# H2AX – Histone H2A in Macaca mulatta

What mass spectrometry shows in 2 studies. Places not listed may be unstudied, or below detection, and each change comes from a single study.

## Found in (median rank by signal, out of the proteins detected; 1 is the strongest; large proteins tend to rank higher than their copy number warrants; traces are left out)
uterus  rank 160 of 4800 (1 study)
primary visual cortex  rank 260 of 1200 (1 study)
femoral artery  rank 470 of 3500 (1 study)
dorsolateral prefrontal cortex  rank 550 of 1100 (1 study)